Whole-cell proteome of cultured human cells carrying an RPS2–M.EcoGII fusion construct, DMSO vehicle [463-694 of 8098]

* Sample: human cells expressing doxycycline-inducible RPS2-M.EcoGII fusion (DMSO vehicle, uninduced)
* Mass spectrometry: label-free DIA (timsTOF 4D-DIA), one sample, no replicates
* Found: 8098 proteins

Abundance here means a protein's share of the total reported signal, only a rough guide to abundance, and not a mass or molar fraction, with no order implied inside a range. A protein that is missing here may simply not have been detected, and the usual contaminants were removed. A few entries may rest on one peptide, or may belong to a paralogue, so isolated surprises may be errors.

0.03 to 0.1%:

* ACAT2
* ACTR1A
* ACTR3
* ALDH1B1
* AP1B1/AP2B1
* AP1G1
* ARL8B
* ARPC4
* ARPC5
* ASNS
* ATAD3A/ATAD3B
* ATP1B1
* ATP2A2
* ATP5ME
* ATP6V1A
* ATXN2L
* CACYBP
* CAPN2
* CDK9
* CPOX
* CTSD
* DAD1
* DARS1
* DDX18
* DDX19B/DDX19A
* DDX27
* DDX54
* DDX6
* DIS3
* DNAJB1
* DNM1L
* DYNC1H1
* EIF3F
* EIF3L
* EIF4H
* EMG1
* ENSA
* ENTPD1
* EPB41L2
* ETFA
* FHL1
* FLNB
* FUBP1
* G6PD
* GARS1
* GEMIN4
* GLO1
* GLOD4
* GMPS
* GPI
* GTF2I
* GTPBP4
* H1-4
* HADH
* HDAC1
* HDGF
* HEATR1
* HMGA1
* HMGB1/HMGB2
* HNRNPAB
* HNRNPF
* HSPA4L
* IDE
* IMPDH2
* IQGAP1
* IRS4
* KARS1
* KPNA6
* KRT8
* LAP3
* LMAN1
* LMAN2
* LRPPRC
* LTA4H
* MARS1
* MAT2A
* MCM3
* MCM4
* MOGS
* MTHFD1L
* MYBBP1A
* NAA15
* NASP
* NOP2
* NSF
* NSUN2
* NTPCR
* NUDC
* OLA1
* PABPC4
* PCBP3
* PCNP
* PES1
* PGD
* PLD3
* PNN
* POLD1
* PPM1G
* PPP2CA/PPP2CB
* PRDX2
* PRKAR2A
* PRKCSH
* PSMA5
* PSMA6
* PSMB3
* PSMB6
* PSMC1
* PSMC3
* PSMD13
* PSMD14
* PSMD3
* PSMD4
* PSME1
* PSPC1
* PUF60
* PYCR2
* PYGL/PYGM/PYGB
* QARS1
* RAB2A/RAB2B
* RAB5A/RAB5B/RAB5C
* RANGAP1
* RAP1A/RAP1B
* RBBP4
* RBM14
* RCC2
* RPA2
* RPL36A/RPL36AL
* RPL39/RPL39P5
* RRM1
* RRP1
* RRP1B
* RTCB
* SARS1
* SBDS
* SEC23A
* SERPINH1
* SMARCC1
* SMC1A
* SNRNP200
* SNRPC
* SNU13
* SRP9
* SRRT
* SSB
* SSRP1
* STOML2
* STUB1
* SUCLG1
* SUMO1P1/SUMO1
* SUMO4/SUMO2/SUMO3
* SUPT16H
* TAGLN2
* TARS1
* TBL3
* TECR
* TFAM
* THRAP3
* TLN1
* TMED10
* TMED9
* TMEM109
* TMX1
* TNPO1
* TNPO2
* TXN
* U2SURP
* UBE2L5/UBE2L3
* UBE2T
* UBL5
* UBXN1
* UQCRFS1P1/UQCRFS1
* USP9Y/USP9X
* VAPA
* VBP1
* VCL
* VDAC3
* VMA21
* VTA1
* XPO1

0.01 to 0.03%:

* ABCF2
* AIMP1
* AIMP2
* ALDH7A1
* BCLAF1
* CDK2
* CELF1
* CHMP4B
* CRKL
* DDX46
* DNAJC8
* ECHS1
* EIF3D
* EIF3J
* ELAC2
* FAF2
* FAM50A
* FDXR
* GDI1
* GNL3
* HDLBP
* HSD17B4
* IMP4
* ISOC1
* MAP1LC3B/MAP1LC3B2/MAP1LC3A
* MRPS2
* MTA2
* PAFAH1B1
* PAIP1
* PFKM/PFKL
* PRPF8
* PSMD6
* PSME3
* PWP2
* RPL21
* RPS24
* RRS1
* SAFB2
* SEC61B
* SLC16A1
* SORD
* SRP68
* SSR4
* STAU1
* TCOF1
* TMEM97
* TSNAX
* TSR1
* TUBB6/TUBB3
* UAP1
* UFC1
* YWHAH
* ZRANB2